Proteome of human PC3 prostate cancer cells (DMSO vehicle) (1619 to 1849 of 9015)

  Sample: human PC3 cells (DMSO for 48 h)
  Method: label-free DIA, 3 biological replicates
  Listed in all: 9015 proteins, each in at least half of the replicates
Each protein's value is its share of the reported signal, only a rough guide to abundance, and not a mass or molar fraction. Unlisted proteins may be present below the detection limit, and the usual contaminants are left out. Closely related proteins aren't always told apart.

  AK6, Adenylate kinase isoenzyme 6 [Q9Y3D8]  0.012%
  SERPINH1, Serpin H1 [P50454]  0.012%
  FNTB, Protein farnesyltransferase subunit beta [P49356]  0.012%
  TPM4, Tropomyosin alpha-4 chain [P67936]  0.012%
  DHRS7, Dehydrogenase/reductase SDR family member 7 [Q9Y394]  0.012%
  VKORC1L1, Vitamin K epoxide reductase complex subunit 1-like protein 1 [Q8N0U8]  0.012%
  MED1, Mediator of RNA polymerase II transcription subunit 1 [Q15648]  0.012%
  LRRC8E, Volume-regulated anion channel subunit LRRC8E [Q6NSJ5]  0.012%
  LARS2, Leucine--tRNA ligase, mitochondrial [Q15031]  0.012%
  FKBP8, Peptidyl-prolyl cis-trans isomerase FKBP8 [Q14318]  0.012%
  APOBEC3F, DNA dC->dU-editing enzyme APOBEC-3F [Q8IUX4]  0.012%
  GATD3, Glutamine amidotransferase-like class 1 domain-containing protein 3, mitochondrial [P0DPI2]  0.012%
  HEATR1, HEAT repeat-containing protein 1 [Q9H583]  0.012%
  HBS1L, HBS1-like protein [Q9Y450]  0.012%
  LNPEP, Leucyl-cystinyl aminopeptidase [Q9UIQ6]  0.012%
  PDLIM4, PDZ and LIM domain protein 4 [P50479]  0.012%
  ITPR3, Inositol 1,4,5-trisphosphate-gated calcium channel ITPR3 [Q14573]  0.012%
  DDAH2, Putative hydrolase DDAH2 [O95865]  0.012%
  MRPL12, Large ribosomal subunit protein bL12m [P52815]  0.012%
  TRMT5, tRNA (guanine(37)-N(1))-methyltransferase [Q32P41]  0.012%
  KYAT3, Kynurenine--oxoglutarate transaminase 3 [Q6YP21]  0.012%
  PPAN, Suppressor of SWI4 1 homolog [Q9NQ55]  0.012%
  GMPPA, Mannose-1-phosphate guanylyltransferase regulatory subunit alpha [Q96IJ6]  0.012%
  NUP62, Nuclear pore glycoprotein p62 [P37198]  0.012%
  APP, Amyloid-beta precursor protein [P05067]  0.012%
  SKP1, S-phase kinase-associated protein 1 [P63208]  0.012%
  HLTF, Helicase-like transcription factor [Q14527]  0.012%
  EMC2, ER membrane protein complex subunit 2 [Q15006]  0.012%
  AUP1, Lipid droplet-regulating VLDL assembly factor AUP1 [Q9Y679]  0.012%
  ISOC2, Isochorismatase domain-containing protein 2 [Q96AB3]  0.012%
  RBM17, Splicing factor 45 [Q96I25]  0.012%
  TSG101, Tumor susceptibility gene 101 protein [Q99816]  0.012%
  ELP3, Elongator complex protein 3 [Q9H9T3]  0.012%
  PDS5A, Sister chromatid cohesion protein PDS5 homolog A [Q29RF7]  0.012%
  TSR1, Pre-rRNA-processing protein TSR1 homolog [Q2NL82]  0.012%
  RHEB, GTP-binding protein Rheb [Q15382]  0.012%
  PDCL3, Phosducin-like protein 3 [Q9H2J4]  0.012%
  BLVRB, Flavin reductase (NADPH) [P30043]  0.012%
  NUP98, Nuclear pore complex protein Nup98-Nup96 [P52948]  0.012%
  RAB8A, Ras-related protein Rab-8A [P61006]  0.012%
  SRPRA, Signal recognition particle receptor subunit alpha [P08240]  0.012%
  DDX42, ATP-dependent RNA helicase DDX42 [Q86XP3]  0.012%
  GRWD1, Glutamate-rich WD repeat-containing protein 1 [Q9BQ67]  0.012%
  CBX3, Chromobox protein homolog 3 [Q13185]  0.012%
  TAPBP, Tapasin [O15533]  0.012%
  ACO1, Cytoplasmic aconitate hydratase [P21399]  0.012%
  MAVS, Mitochondrial antiviral-signaling protein [Q7Z434]  0.012%
  MAIP1, m-AAA protease-interacting protein 1, mitochondrial [Q8WWC4]  0.012%
  TP53BP1, TP53-binding protein 1 [Q12888]  0.012%
  RFC2, Replication factor C subunit 2 [P35250]  0.012%
  POLR2B, DNA-directed RNA polymerase II subunit RPB2 [P30876]  0.012%
  PPP2R2A, Serine/threonine-protein phosphatase 2A 55 kDa regulatory subunit B alpha isoform [P63151]  0.012%
  COL6A2, Collagen alpha-2(VI) chain [P12110]  0.012%
  HSPA4L, Heat shock 70 kDa protein 4L [O95757]  0.012%
  EIF2B3, Translation initiation factor eIF2B subunit gamma [Q9NR50]  0.012%
  TPP1, Tripeptidyl-peptidase 1 [O14773]  0.012%
  MRPS23, Small ribosomal subunit protein mS23 [Q9Y3D9]  0.012%
  RAB2A, Ras-related protein Rab-2A [P61019]  0.012%
  UBL4A, Ubiquitin-like protein 4A [P11441]  0.012%
  SF3B4, Splicing factor 3B subunit 4 [Q15427]  0.012%
  CTPS2, CTP synthase 2 [Q9NRF8]  0.012%
  RAB23, Ras-related protein Rab-23 [Q9ULC3]  0.012%
  SON, Protein SON [P18583]  0.012%
  RBM12B, RNA-binding protein 12B [Q8IXT5]  0.012%
  UBR7, Putative E3 ubiquitin-protein ligase UBR7 [Q8N806]  0.012%
  HSDL2, Hydroxysteroid dehydrogenase-like protein 2 [Q6YN16]  0.012%
  ADSL, Adenylosuccinate lyase [P30566]  0.012%
  CSTF3, Cleavage stimulation factor subunit 3 [Q12996]  0.012%
  SAE1, SUMO-activating enzyme subunit 1 [Q9UBE0]  0.012%
  SCRN1, Secernin-1 [Q12765]  0.012%
  ARHGEF7, Rho guanine nucleotide exchange factor 7 [Q14155]  0.012%
  PRRC1, Protein PRRC1 [Q96M27]  0.012%
  COPG2, Coatomer subunit gamma-2 [Q9UBF2]  0.012%
  PPP2R5E, Serine/threonine-protein phosphatase 2A 56 kDa regulatory subunit epsilon isoform [Q16537]  0.012%
  NUP188, Nucleoporin NUP188 [Q5SRE5]  0.012%
  TRMT10C, tRNA methyltransferase 10 homolog C [Q7L0Y3]  0.012%
  NT5DC2, 5'-nucleotidase domain-containing protein 2 [Q9H857]  0.012%
  KPNA1, Importin subunit alpha-5 [P52294]  0.012%
  HEMK2, Methyltransferase HEMK2 [Q9Y5N5]  0.012%
  HINT1, Adenosine 5'-monophosphoramidase HINT1 [P49773]  0.012%
  MRPS18A, Large ribosomal subunit protein mL66 [Q9NVS2]  0.011%
  GLUL, Glutamine synthetase [P15104]  0.011%
  DCUN1D1, DCN1-like protein 1 [Q96GG9]  0.011%
  DIAPH1, Protein diaphanous homolog 1 [O60610]  0.011%
  GAPVD1, GTPase-activating protein and VPS9 domain-containing protein 1 [Q14C86]  0.011%
  AHCYL1, S-adenosylhomocysteine hydrolase-like protein 1 [O43865]  0.011%
  SH3GL1, Endophilin-A2 [Q99961]  0.011%
  NDUFA4, Cytochrome c oxidase subunit NDUFA4 [O00483]  0.011%
  PMVK, Phosphomevalonate kinase [Q15126]  0.011%
  RRP9, U3 small nucleolar RNA-interacting protein 2 [O43818]  0.011%
  SLC16A3, Monocarboxylate transporter 4 [O15427]  0.011%
  STUB1, E3 ubiquitin-protein ligase CHIP [Q9UNE7]  0.011%
  MAP2K1, Dual specificity mitogen-activated protein kinase kinase 1 [Q02750]  0.011%
  MAN2B1, Lysosomal alpha-mannosidase [O00754]  0.011%
  KRAS, GTPase KRas [P01116]  0.011%
  NDUFS3, NADH dehydrogenase [ubiquinone] iron-sulfur protein 3, mitochondrial [O75489]  0.011%
  COX6B1, Cytochrome c oxidase subunit 6B1 [P14854]  0.011%
  HIGD2A, HIG1 domain family member 2A, mitochondrial [Q9BW72]  0.011%
  SNRPA, U1 small nuclear ribonucleoprotein A [P09012]  0.011%
  ATOX1, Copper transport protein ATOX1 [O00244]  0.011%
  UFL1, E3 UFM1-protein ligase 1 [O94874]  0.011%
  RAMAC, RNA guanine-N7 methyltransferase activating subunit [Q9BTL3]  0.011%
  NIP7, 60S ribosome subunit biogenesis protein NIP7 homolog [Q9Y221]  0.011%
  NOC2L, Nucleolar complex protein 2 homolog [Q9Y3T9]  0.011%
  RPL35, Large ribosomal subunit protein uL29 [P42766]  0.011%
  PTGR2, Prostaglandin reductase 2 [Q8N8N7]  0.011%
  SEC24D, Protein transport protein Sec24D [O94855]  0.011%
  RPA2, Replication protein A 32 kDa subunit [P15927]  0.011%
  SMARCA1, SWI/SNF-related matrix-associated actin-dependent regulator of chromatin subfamily A member 1 [P28370]  0.011%
  STIM1, Stromal interaction molecule 1 [Q13586]  0.011%
  LAMTOR3, Ragulator complex protein LAMTOR3 [Q9UHA4]  0.011%
  GMFB, Glia maturation factor beta [P60983]  0.011%
  TXNDC12, Thioredoxin domain-containing protein 12 [O95881]  0.011%
  ARL8B, ADP-ribosylation factor-like protein 8B [Q9NVJ2]  0.011%
  CHLSN, Protein cholesin [Q9BRJ6]  0.011%
  TSN, Translin [Q15631]  0.011%
  AP1G2, AP-1 complex subunit gamma-like 2 [O75843]  0.011%
  DAP3, Small ribosomal subunit protein mS29 [P51398]  0.011%
  SEH1L, Nucleoporin SEH1 [Q96EE3]  0.011%
  PDCD10, Programmed cell death protein 10 [Q9BUL8]  0.011%
  MZT2B, Mitotic-spindle organizing protein 2B [Q6NZ67]  0.011%
  UHRF1, E3 ubiquitin-protein ligase UHRF1 [Q96T88]  0.011%
  C8orf82, UPF0598 protein C8orf82 [Q6P1X6]  0.011%
  TBL2, Transducin beta-like protein 2 [Q9Y4P3]  0.011%
  SH3BGRL, Adapter SH3BGRL [O75368]  0.011%
  DNMT1, DNA (cytosine-5)-methyltransferase 1 [P26358]  0.011%
  PELO, Protein pelota homolog [Q9BRX2]  0.011%
  OSBPL11, Oxysterol-binding protein-related protein 11 [Q9BXB4]  0.011%
  EMC3, ER membrane protein complex subunit 3 [Q9P0I2]  0.011%
  CTSC, Dipeptidyl peptidase 1 [P53634]  0.011%
  PLCB3, 1-phosphatidylinositol 4,5-bisphosphate phosphodiesterase beta-3 [Q01970]  0.011%
  PFKFB2, 6-phosphofructo-2-kinase/fructose-2,6-bisphosphatase 2 [O60825]  0.011%
  IGF2BP2, Insulin-like growth factor 2 mRNA-binding protein 2 [Q9Y6M1]  0.011%
  PIGK, GPI-anchor transamidase [Q92643]  0.011%
  NDUFA8, NADH dehydrogenase [ubiquinone] 1 alpha subcomplex subunit 8 [P51970]  0.011%
  BPNT1, 3'(2'),5'-bisphosphate nucleotidase 1 [O95861]  0.011%
  EPS15, Epidermal growth factor receptor substrate 15 [P42566]  0.011%
  GSN, Gelsolin [P06396]  0.011%
  NAT10, RNA cytidine acetyltransferase [Q9H0A0]  0.011%
  STK39, STE20/SPS1-related proline-alanine-rich protein kinase [Q9UEW8]  0.011%
  TBCB, Tubulin-folding cofactor B [Q99426]  0.011%
  GSTM2, Glutathione S-transferase Mu 2 [P28161]  0.011%
  SEC16A, Protein transport protein Sec16A [O15027]  0.011%
  ARAF, Serine/threonine-protein kinase A-Raf [P10398]  0.011%
  LRRC8A, Volume-regulated anion channel subunit LRRC8A [Q8IWT6]  0.011%
  VRK1, Serine/threonine-protein kinase VRK1 [Q99986]  0.011%
  DRAP1, Dr1-associated corepressor [Q14919]  0.011%
  MIA3, Transport and Golgi organization protein 1 homolog [Q5JRA6]  0.011%
  SDF4, 45 kDa calcium-binding protein [Q9BRK5]  0.011%
  MRPS2, Small ribosomal subunit protein uS2m [Q9Y399]  0.011%
  LTV1, Protein LTV1 homolog [Q96GA3]  0.011%
  EIF4E, Eukaryotic translation initiation factor 4E [P06730]  0.011%
  SMPD4, Sphingomyelin phosphodiesterase 4 [Q9NXE4]  0.011%
  EXOC3, Exocyst complex component 3 [O60645]  0.011%
  PICALM, Phosphatidylinositol-binding clathrin assembly protein [Q13492]  0.011%
  NAXE, NAD(P)H-hydrate epimerase [Q8NCW5]  0.011%
  HINT2, Adenosine 5'-monophosphoramidase HINT2 [Q9BX68]  0.011%
  PFDN4, Prefoldin subunit 4 [Q9NQP4]  0.011%
  MRPL23, Large ribosomal subunit protein uL23m [Q16540]  0.011%
  MRPS28, Small ribosomal subunit protein bS1m [Q9Y2Q9]  0.011%
  RELA, Transcription factor p65 [Q04206]  0.011%
  RFT1, Man(5)GlcNAc(2)-PP-dolichol translocation protein RFT1 [Q96AA3]  0.011%
  NOL6, Nucleolar protein 6 [Q9H6R4]  0.011%
  PAK4, Serine/threonine-protein kinase PAK 4 [O96013]  0.011%
  CAST, Calpastatin [P20810]  0.011%
  HSPA2, Heat shock-related 70 kDa protein 2 [P54652]  0.011%
  TRMT6, tRNA (adenine(58)-N(1))-methyltransferase non-catalytic subunit TRM6 [Q9UJA5]  0.011%
  MRPL14, Large ribosomal subunit protein uL14m [Q6P1L8]  0.011%
  STAMBP, STAM-binding protein [O95630]  0.011%
  NUMA1, Nuclear mitotic apparatus protein 1 [Q14980]  0.011%
  PDXDC1, Pyridoxal-dependent decarboxylase domain-containing protein 1 [Q6P996]  0.011%
  LSM14B, Protein LSM14 homolog B [Q9BX40]  0.011%
  UTP18, U3 small nucleolar RNA-associated protein 18 homolog [Q9Y5J1]  0.011%
  RCN1, Reticulocalbin-1 [Q15293]  0.011%
  SUPV3L1, ATP-dependent RNA helicase SUPV3L1, mitochondrial [Q8IYB8]  0.011%
  EIF5A, Eukaryotic translation initiation factor 5A-1 [P63241]  0.011%
  NELFCD, Negative elongation factor C/D [Q8IXH7]  0.011%
  MIX23, Protein MIX23 [Q4VC31]  0.011%
  FOXK1, Forkhead box protein K1 [P85037]  0.011%
  SNRPC, U1 small nuclear ribonucleoprotein C [P09234]  0.011%
  GFM1, Elongation factor G, mitochondrial [Q96RP9]  0.011%
  UQCRC1, Cytochrome b-c1 complex subunit 1, mitochondrial [P31930]  0.011%
  GINS3, DNA replication complex GINS protein PSF3 [Q9BRX5]  0.011%
  TIMM9, Mitochondrial import inner membrane translocase subunit Tim9 [Q9Y5J7]  0.011%
  CMTR1, Cap-specific mRNA (nucleoside-2'-O-)-methyltransferase 1 [Q8N1G2]  0.011%
  PANK4, 4'-phosphopantetheine phosphatase [Q9NVE7]  0.011%
  EXOSC2, Exosome complex component RRP4 [Q13868]  0.011%
  PPAT, Amidophosphoribosyltransferase [Q06203]  0.011%
  CEP170, Centrosomal protein of 170 kDa [Q5SW79]  0.011%
  RAB21, Ras-related protein Rab-21 [Q9UL25]  0.011%
  ACOT13, Acyl-coenzyme A thioesterase 13 [Q9NPJ3]  0.011%
  LYRM7, Complex III assembly factor LYRM7 [Q5U5X0]  0.011%
  MYH10, Myosin-10 [P35580]  0.011%
  TWF2, Twinfilin-2 [Q6IBS0]  0.011%
  CUL1, Cullin-1 [Q13616]  0.011%
  SCRIB, Protein scribble homolog [Q14160]  0.011%
  ADO, 2-aminoethanethiol dioxygenase [Q96SZ5]  0.01%
  PLOD3, Multifunctional procollagen lysine hydroxylase and glycosyltransferase LH3 [O60568]  0.01%
  MRPL15, Large ribosomal subunit protein uL15m [Q9P015]  0.01%
  TMED10, Transmembrane emp24 domain-containing protein 10 [P49755]  0.01%
  THOC5, THO complex subunit 5 [Q13769]  0.01%
  TYSND1, Peroxisomal leader peptide-processing protease [Q2T9J0]  0.01%
  EXOSC3, Exosome complex component RRP40 [Q9NQT5]  0.01%
  SMC3, Structural maintenance of chromosomes protein 3 [Q9UQE7]  0.01%
  DFFA, DNA fragmentation factor subunit alpha [O00273]  0.01%
  CYB5B, Cytochrome b5 type B [O43169]  0.01%
  TFB2M, Dimethyladenosine transferase 2, mitochondrial [Q9H5Q4]  0.01%
  RRM2B, Ribonucleoside-diphosphate reductase subunit M2 B [Q7LG56]  0.01%
  QKI, KH domain-containing RNA-binding protein QKI [Q96PU8]  0.01%
  XRCC1, DNA repair protein XRCC1 [P18887]  0.01%
  GUK1, Guanylate kinase [Q16774]  0.01%
  PLPBP, Pyridoxal phosphate homeostasis protein [O94903]  0.01%
  ASCC2, Activating signal cointegrator 1 complex subunit 2 [Q9H1I8]  0.01%
  SEPTIN10, Septin-10 [Q9P0V9]  0.01%
  KNTC1, Kinetochore-associated protein 1 [P50748]  0.01%
  PRPS2, Ribose-phosphate pyrophosphokinase 2 [P11908]  0.01%
  OSGEP, tRNA N6-adenosine threonylcarbamoyltransferase [Q9NPF4]  0.01%
  NELFE, Negative elongation factor E [P18615]  0.01%
  MRPL39, Large ribosomal subunit protein mL39 [Q9NYK5]  0.01%
  TMEM214, Transmembrane protein 214 [Q6NUQ4]  0.01%
  DTD1, D-aminoacyl-tRNA deacylase 1 [Q8TEA8]  0.01%
  DNASE2, Deoxyribonuclease-2-alpha [O00115]  0.01%
  EPB41L1, Band 4.1-like protein 1 [Q9H4G0]  0.01%
  SELENBP1, Methanethiol oxidase [Q13228]  0.01%
  TSPYL5, Testis-specific Y-encoded-like protein 5 [Q86VY4]  0.01%
  CEP97, Centrosomal protein of 97 kDa [Q8IW35]  0.01%
  TACO1, Translational activator of cytochrome c oxidase 1 [Q9BSH4]  0.01%
  FADS2, Acyl-CoA 6-desaturase [O95864]  0.01%
  SNRNP40, U5 small nuclear ribonucleoprotein 40 kDa protein [Q96DI7]  0.01%
  LSM12, Protein LSM12 [Q3MHD2]  0.01%
  POLA1, DNA polymerase alpha catalytic subunit [P09884]  0.01%